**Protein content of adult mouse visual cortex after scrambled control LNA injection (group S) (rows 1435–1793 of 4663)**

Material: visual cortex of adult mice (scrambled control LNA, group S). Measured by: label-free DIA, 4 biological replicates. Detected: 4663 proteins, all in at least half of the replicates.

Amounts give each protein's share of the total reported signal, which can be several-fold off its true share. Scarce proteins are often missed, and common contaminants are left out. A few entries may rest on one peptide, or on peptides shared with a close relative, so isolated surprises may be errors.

1435. Eif4g2 [Q62448]	100 ppm
1436. Aldh4a1 [Q8CHT0]	100 ppm
1437. Pepd [Q11136]	100 ppm
1438. Phactr1 [Q2M3X8]	100 ppm
1439. Dlgap1 [Q9D415]	100 ppm
1440. Prpsap2 [Q8R574]	100 ppm
1441. Mtdh [Q80WJ7]	100 ppm
1442. Chchd6 [Q91VN4]	100 ppm
1443. Ppp5c [Q60676]	100 ppm
1444. Eif4g3 [Q80XI3]	100 ppm
1445. Ssb [P32067]	100 ppm
1446. G6pdx [Q00612]	100 ppm
1447. Txnrd1 [Q9JMH6]	100 ppm
1448. Numbl [O08919]	100 ppm
1449. Clip2 [Q9Z0H8]	100 ppm
1450. Cops3 [O88543]	100 ppm
1451. Sdhc [Q9CZB0]	100 ppm
1452. Tmpo [Q61029]	100 ppm
1453. Hpcal1 [P62748]	100 ppm
1454. Dlgap2 [Q8BJ42]	100 ppm
1455. Cops8 [Q8VBV7]	100 ppm
1456. Blvrb [Q923D2]	100 ppm
1457. Fkbp4 [P30416]	100 ppm
1458. Hsd17b12 [O70503]	100 ppm
1459. P4hb [P09103]	100 ppm
1460. Cbx3 [P23198]	100 ppm
1461. Trim2 [Q9ESN6]	100 ppm
1462. Arhgef2 [Q60875]	100 ppm
1463. Clec2l [P0C7M9]	100 ppm
1464. Ppt1 [O88531]	100 ppm
1465. Cdh13 [Q9WTR5]	100 ppm
1466. Nudt21 [Q9CQF3]	100 ppm
1467. Ndufb2 [Q9CPU2]	100 ppm
1468. Fam162a [Q9D6U8]	100 ppm
1469. Ostc [Q78XF5]	100 ppm
1470. Nif3l1 [Q9EQ80]	100 ppm
1471. Msn [P26041]	100 ppm
1472. Nudc [O35685]	100 ppm
1473. Kctd16 [Q5DTY9]	100 ppm
1474. C1qa [P98086]	100 ppm
1475. Septin2 [P42208]	100 ppm
1476. Plpbp [Q9Z2Y8]	100 ppm
1477. Srp54 [P14576]	99 ppm
1478. Mpst [Q99J99]	99 ppm
1479. Cck [P09240]	99 ppm
1480. Fga [E9PV24]	99 ppm
1481. Slc38a3 [Q9DCP2]	99 ppm
1482. Serbp1 [Q9CY58]	99 ppm
1483. Thop1 [Q8C1A5]	99 ppm
1484. Vamp3 [P63024]	99 ppm
1485. Ube2o [Q6ZPJ3]	99 ppm
1486. Rpl10 [Q6ZWV3]	99 ppm
1487. Rab4b [Q91ZR1]	99 ppm
1488. Rab21 [P35282]	99 ppm
1489. Lrrc47 [Q505F5]	98 ppm
1490. Ppfia3 [P60469]	98 ppm
1491. Anxa7 [Q07076]	98 ppm
1492. Arfip2 [Q8K221]	98 ppm
1493. Ermn [Q5EBJ4]	98 ppm
1494. Mtx1 [P47802]	98 ppm
1495. Mtfp1 [Q9CRB8]	98 ppm
1496. Gltp [Q9JL62]	98 ppm
1497. Ndrg4 [Q8BTG7]	98 ppm
1498. Ric8a [Q3TIR3]	98 ppm
1499. Gng13 [Q9JMF3]	98 ppm
1500. Sae1 [Q9R1T2]	98 ppm
1501. Fan1 [Q69ZT1]	98 ppm
1502. Smap2 [Q7TN29]	98 ppm
1503. Agap3 [Q8VHH5]	97 ppm
1504. Ap1g1 [P22892]	97 ppm
1505. Wipf3 [P0C7L0]	97 ppm
1506. Tmem30a [Q8VEK0]	97 ppm
1507. Rpl29 [P47915]	97 ppm
1508. Ddx6 [P54823]	97 ppm
1509. Hdhd2 [Q3UGR5]	97 ppm
1510. Tpp1 [O89023]	97 ppm
1511. Cisd2 [Q9CQB5]	97 ppm
1512. Map2k4 [P47809]	96 ppm
1513. Macroh2a2 [Q8CCK0]	96 ppm
1514. Pitpna [P53810]	96 ppm
1515. Mtcl3 [Q6NZL0]	96 ppm
1516. Metap2 [O08663]	96 ppm
1517. Mfn2 [Q80U63]	96 ppm
1518. Srsf4 [Q8VE97]	96 ppm
1519. Gsr [P47791]	96 ppm
1520. Kras [P32883]	96 ppm
1521. Gria1 [P23818]	96 ppm
1522. Lingo1 [Q9D1T0]	96 ppm
1523. Sf3b1 [Q99NB9]	96 ppm
1524. Mpi [Q924M7]	96 ppm
1525. Dnaja1 [P63037]	95 ppm
1526. Tln2 [Q71LX4]	95 ppm
1527. Shank1 [D3YZU1]	95 ppm
1528. Cul3 [Q9JLV5]	95 ppm
1529. Rbbp7 [Q60973]	95 ppm
1530. Slc26a5 [Q99NH7]	95 ppm
1531. Rhot1 [Q8BG51]	95 ppm
1532. Olfm1 [O88998]	95 ppm
1533. Dhrs4 [Q99LB2]	95 ppm
1534. Aimp1 [P31230]	95 ppm
1535. Usp9x [P70398]	95 ppm
1536. Prrt3 [Q6PE13]	95 ppm
1537. Tmem11 [Q8BK08]	95 ppm
1538. Gpx1 [P11352]	95 ppm
1539. Gpc2 [Q8BKV1]	95 ppm
1540. Crkl [P47941]	95 ppm
1541. Syne1 [Q6ZWR6]	95 ppm
1542. Skt [A2AQ25]	95 ppm
1543. Rtcb [Q99LF4]	95 ppm
1544. Gria3 [Q9Z2W9]	95 ppm
1545. Erlin2 [Q8BFZ9]	94 ppm
1546. Twf1 [Q91YR1]	94 ppm
1547. Lrp1 [Q91ZX7]	94 ppm
1548. Fgg [Q8VCM7]	94 ppm
1549. Gas7 [Q60780]	94 ppm
1550. Rap1b [Q99JI6]	93 ppm
1551. Flot2 [Q60634]	93 ppm
1552. Fbxo41 [Q6NS60]	93 ppm
1553. Slc25a23 [Q6GQS1]	93 ppm
1554. Pitpnm3 [Q3UHE1]	93 ppm
1555. Pmm1 [O35621]	93 ppm
1556. Mecp2 [Q9Z2D6]	93 ppm
1557. Hcn2 [O88703]	93 ppm
1558. Timm10 [P62073]	93 ppm
1559. Cpe [Q00493]	93 ppm
1560. Cyria [Q8BHZ0]	93 ppm
1561. Gclc [P97494]	93 ppm
1562. Ggt7 [Q99JP7]	93 ppm
1563. Mtnd1 [P03888]	93 ppm
1564. Dync1i2 [O88487]	93 ppm
1565. Cpne5 [Q8JZW4]	93 ppm
1566. Exoc4 [O35382]	93 ppm
1567. Cox6a1 [P43024]	93 ppm
1568. Psmb3 [Q9R1P1]	92 ppm
1569. Plxna4 [Q80UG2]	92 ppm
1570. Atcay [Q8BHE3]	92 ppm
1571. Psmd1 [Q3TXS7]	92 ppm
1572. Kcnma1 [Q08460]	92 ppm
1573. Me3 [Q8BMF3]	92 ppm
1574. Wasl [Q91YD9]	92 ppm
1575. Paics [Q9DCL9]	92 ppm
1576. Ppp2r5e [Q61151]	92 ppm
1577. Smc1a [Q9CU62]	92 ppm
1578. Eif4b [Q8BGD9]	92 ppm
1579. Arl8b [Q9CQW2]	91 ppm
1580. Clic4 [Q9QYB1]	91 ppm
1581. Lsm8 [Q6ZWM4]	91 ppm
1582. Pnp [P23492]	91 ppm
1583. Ttr [P07309]	91 ppm
1584. Bles03 [Q8VD62]	91 ppm
1585. Ndel1 [Q9ERR1]	91 ppm
1586. Snx2 [Q9CWK8]	91 ppm
1587. Eif4a3 [Q91VC3]	91 ppm
1588. Lypla2 [Q9WTL7]	91 ppm
1589. Scamp1 [Q8K021]	91 ppm
1590. Lrrc4b [P0C192]	91 ppm
1591. Mff [Q6PCP5]	91 ppm
1592. Dnajb6 [O54946]	90 ppm
1593. Acyp2 [P56375]	90 ppm
1594. Ociad2 [Q9D8W7]	90 ppm
1595. Igsf21 [Q7TNR6]	90 ppm
1596. Fah [P35505]	90 ppm
1597. Pacsin2 [Q9WVE8]	90 ppm
1598. Rps15 [P62843]	90 ppm
1599. Tbc1d24 [Q3UUG6]	90 ppm
1600. Snx3 [O70492]	90 ppm
1601. Flad1 [Q8R123]	90 ppm
1602. Appl1 [Q8K3H0]	90 ppm
1603. Psmd8 [Q9CX56]	90 ppm
1604. Fgf12 [P61329]	90 ppm
1605. Eif3g [Q9Z1D1]	90 ppm
1606. Mob4 [Q6PEB6]	90 ppm
1607. Nf1 [Q04690]	90 ppm
1608. Faim2 [Q8K097]	90 ppm
1609. Sacm1l [Q9EP69]	89 ppm
1610. Usp7 [Q6A4J8]	89 ppm
1611. Wdr47 [Q8CGF6]	89 ppm
1612. Vars1 [Q9Z1Q9]	89 ppm
1613. Jchain [P01592]	89 ppm
1614. Stk24 [Q99KH8]	89 ppm
1615. Gart [Q64737]	89 ppm
1616. Uba2 [Q9Z1F9]	89 ppm
1617. Rnmt [Q9D0L8]	89 ppm
1618. Coro7 [Q9D2V7]	89 ppm
1619. Sf1 [Q64213]	88 ppm
1620. Rheb [Q921J2]	88 ppm
1621. H3c2 [P84228]	88 ppm
1622. Camk1 [Q91YS8]	88 ppm
1623. Gabrb1 [P50571]	88 ppm
1624. Snrpe [P62305]	88 ppm
1625. Ptk2b [Q9QVP9]	88 ppm
1626. Strn3 [Q9ERG2]	88 ppm
1627. Rpl39 [P62892]	88 ppm
1628. Cyp46a1 [Q9WVK8]	88 ppm
1629. Abhd6 [Q8R2Y0]	88 ppm
1630. Asap1 [Q9QWY8]	88 ppm
1631. Slc7a8 [Q9QXW9]	87 ppm
1632. Pcdhga4 [Q91XY4]	87 ppm
1633. Ly6h [Q9WUC3]	87 ppm
1634. Psmd9 [Q9CR00]	87 ppm
1635. Fsip2 [A2ARZ3]	87 ppm
1636. Hspa1b/Hspa1a [P17879]	87 ppm
1637. Csnk1a1 [Q8BK63]	86 ppm
1638. Txn2 [P97493]	86 ppm
1639. Erp44 [Q9D1Q6]	86 ppm
1640. Copz1 [P61924]	86 ppm
1641. Prkar2a [P12367]	86 ppm
1642. Scg2 [Q03517]	86 ppm
1643. Tbrg4 [Q91YM4]	86 ppm
1644. Efr3b [Q6ZQ18]	86 ppm
1645. Pdcd5 [P56812]	86 ppm
1646. Scrn3 [Q3TMH2]	86 ppm
1647. Cars1 [Q9ER72]	86 ppm
1648. Arfgap1 [Q9EPJ9]	86 ppm
1649. Enah [Q03173]	86 ppm
1650. Scamp4 [Q9JKV5]	86 ppm
1651. Cd9 [P40240]	86 ppm
1652. Tprg1l [Q9DBS2]	86 ppm
1653. Pgk2 [P09041]	86 ppm
1654. Rps17 [P63276]	85 ppm
1655. Exog [Q8C163]	85 ppm
1656. Safb [D3YXK2]	85 ppm
1657. Ccsap [Q8QZT2]	85 ppm
1658. Gclm [O09172]	85 ppm
1659. Tagln2 [Q9WVA4]	85 ppm
1660. Actr1a [P61164]	85 ppm
1661. Cops7a [Q9CZ04]	85 ppm
1662. Ano10 [Q8BH79]	85 ppm
1663. Sdr39u1 [Q5M8N4]	85 ppm
1664. Cit [P49025]	85 ppm
1665. Grk2 [Q99MK8]	85 ppm
1666. Rab33b [O35963]	85 ppm
1667. Clvs1 [Q9D4C9]	84 ppm
1668. Inpp4a [Q9EPW0]	84 ppm
1669. Gstz1 [Q9WVL0]	84 ppm
1670. Rabl6 [Q5U3K5]	84 ppm
1671. Aldh9a1 [Q9JLJ2]	84 ppm
1672. Uggt1 [Q6P5E4]	84 ppm
1673. Mrps7 [Q80X85]	84 ppm
1674. Nadk2 [Q8C5H8]	84 ppm
1675. Cdh6 [P97326]	84 ppm, found in 3 of 4
1676. Actn2 [Q9JI91]	84 ppm
1677. Micu3 [Q9CTY5]	84 ppm
1678. Acadsb [Q9DBL1]	84 ppm
1679. Abhd16a [Q9Z1Q2]	84 ppm
1680. Tpm4 [Q6IRU2]	84 ppm
1681. Gad2 [P48320]	83 ppm
1682. Nlgn1 [Q99K10]	83 ppm
1683. Rab3gap2 [Q8BMG7]	83 ppm
1684. Cox7c [P17665]	83 ppm
1685. Cul5 [Q9D5V5]	83 ppm
1686. Timm50 [Q9D880]	83 ppm
1687. Sh3glb1 [Q9JK48]	83 ppm
1688. Nudt16 [Q6P3D0]	83 ppm
1689. Eif2s2 [Q99L45]	83 ppm
1690. Setd7 [Q8VHL1]	83 ppm
1691. Isyna1 [Q9JHU9]	83 ppm
1692. Slc12a2 [P55012]	82 ppm
1693. Sdc4 [O35988]	82 ppm
1694. Gaa [P70699]	82 ppm
1695. Leo1 [Q5XJE5]	82 ppm
1696. Lactb [Q9EP89]	82 ppm
1697. Coa3 [Q9D2R6]	82 ppm
1698. Slc17a6 [Q8BLE7]	82 ppm
1699. Por [P37040]	82 ppm
1700. Acsf2 [Q8VCW8]	82 ppm
1701. Wdr13 [Q91V09]	82 ppm
1702. Man2c1 [Q91W89]	82 ppm
1703. Gabrb3 [P63080]	82 ppm
1704. Eif3e [P60229]	82 ppm
1705. Serpinb6 [Q60854]	82 ppm
1706. Opa3 [Q505D7]	82 ppm
1707. Dlgap3 [Q6PFD5]	82 ppm
1708. Preb [Q9WUQ2]	82 ppm
1709. Camk4 [P08414]	81 ppm
1710. Pcp4l1 [Q6W8Q3]	81 ppm
1711. Itm2c [Q91VK4]	81 ppm
1712. Scn9a [Q62205]	81 ppm
1713. Ppp1r1a [Q9ERT9]	81 ppm
1714. Atp6ap2 [Q9CYN9]	81 ppm
1715. Ptpn11 [P35235]	81 ppm
1716. Bag6 [Q9Z1R2]	81 ppm
1717. Tmem126a [Q9D8Y1]	81 ppm
1718. Arcn1 [Q5XJY5]	81 ppm
1719. Cuta [Q9CQ89]	81 ppm
1720. Cttnbp2 [B9EJA2]	80 ppm
1721. Snx30 [Q8CE50]	80 ppm
1722. Oga [Q9EQQ9]	80 ppm
1723. Sec23a [Q01405]	80 ppm
1724. Wfs1 [P56695]	80 ppm
1725. Lman1 [Q9D0F3]	80 ppm
1726. Rrbp1 [Q99PL5]	80 ppm
1727. H1-1 [P43275]	80 ppm
1728. Cacybp [Q9CXW3]	80 ppm
1729. Prkcd [P28867]	80 ppm
1730. Alyref [O08583]	80 ppm
1731. Sult4a1 [P63046]	80 ppm
1732. Rnf40/Rnf20 [Q3U319]	79 ppm
1733. Pakap [O54931]	79 ppm
1734. Ppp2r5c [Q60996]	79 ppm
1735. Plcl2 [Q8K394]	79 ppm
1736. Homer2 [Q9QWW1]	79 ppm
1737. Etf1 [Q8BWY3]	79 ppm
1738. Fkbp3 [Q62446]	79 ppm
1739. Ctnnd2 [O35927]	79 ppm
1740. Arsb [P50429]	79 ppm
1741. Kalrn [A2CG49]	79 ppm
1742. Tbc1d17 [Q8BYH7]	79 ppm
1743. Aspa [Q8R3P0]	79 ppm
1744. Dcun1d1 [Q9QZ73]	78 ppm
1745. Grin2a [P35436]	78 ppm
1746. Kif21a [Q9QXL2]	78 ppm
1747. Lamc1 [P02468]	78 ppm
1748. Nt5c3a [Q9D020]	78 ppm
1749. Acsl1 [P41216]	78 ppm
1750. Csde1 [Q91W50]	78 ppm
1751. Dgke [Q9R1C6]	78 ppm
1752. Psmd12 [Q9D8W5]	78 ppm
1753. Dusp15 [Q8R4V2]	78 ppm
1754. Cbr3 [Q8K354]	77 ppm
1755. Cpne4 [Q8BLR2]	77 ppm
1756. Hspb1 [P14602]	77 ppm
1757. Rab35 [Q6PHN9]	77 ppm
1758. Pdk1 [Q8BFP9]	77 ppm
1759. Ppp1r1b [Q60829]	77 ppm
1760. Nipsnap3b [Q9CQE1]	77 ppm
1761. Asns [Q61024]	77 ppm
1762. Calcoco1 [Q8CGU1]	77 ppm
1763. Cnpy2 [Q9QXT0]	77 ppm
1764. Pgrmc2 [Q80UU9]	77 ppm
1765. Gng4 [P50153]	76 ppm
1766. Calb2 [Q08331]	76 ppm
1767. Eif3a [P23116]	76 ppm
1768. Eloc [P83940]	76 ppm
1769. Hmgcl [P38060]	76 ppm
1770. Prmt5 [Q8CIG8]	76 ppm
1771. Eri3 [Q8C460]	76 ppm
1772. Dock3 [Q8CIQ7]	76 ppm
1773. Fhl1 [P97447]	76 ppm
1774. Hp [Q61646]	76 ppm
1775. Ipo7 [Q9EPL8]	76 ppm
1776. Slc6a9 [P28571]	76 ppm
1777. Cdip1 [Q9DB75]	76 ppm
1778. Fdps [Q920E5]	76 ppm
1779. Eif3c [Q8R1B4]	76 ppm
1780. Shroom2 [A2ALU4]	76 ppm
1781. Prmt8 [Q6PAK3]	76 ppm
1782. Prxl2b [Q9DB60]	76 ppm
1783. Atad1 [Q9D5T0]	76 ppm
1784. Fech [P22315]	75 ppm
1785. Nol3 [Q9D1X0]	75 ppm
1786. Cmpk2 [Q3U5Q7]	75 ppm
1787. Ptgr3 [Q8BGC4]	75 ppm
1788. Manf [Q9CXI5]	75 ppm
1789. Rlbp1 [Q9Z275]	75 ppm
1790. Strap [Q9Z1Z2]	75 ppm
1791. Grpel1 [Q99LP6]	75 ppm
1792. Timm22 [Q9CQ85]	75 ppm
1793. Gnpda1 [O88958]	75 ppm